== Drosophila melanogaster LD13361p (Snx27) ==

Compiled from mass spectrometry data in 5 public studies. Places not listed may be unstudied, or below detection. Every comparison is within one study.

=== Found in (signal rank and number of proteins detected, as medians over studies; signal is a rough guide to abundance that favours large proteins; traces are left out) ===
  prepupa	no. 2100 of 6900 (1 study)
  head	no. 2100 of 5300 (3 studies, 1600 to 2600)
  S2R+ cells	no. 2100 of 4200 (1 study)
  larva	no. 2300 of 5000 (1 study)